# PECAM1, Platelet endothelial cell adhesion molecule, Felis catus

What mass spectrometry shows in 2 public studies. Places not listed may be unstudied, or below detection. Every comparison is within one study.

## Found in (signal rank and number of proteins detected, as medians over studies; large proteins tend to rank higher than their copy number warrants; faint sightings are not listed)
- renal cortex; #270 of 2600 (1 study)
- renal medulla; #320 of 2400 (1 study)
- connective tissue; #960 of 1800 (1 study)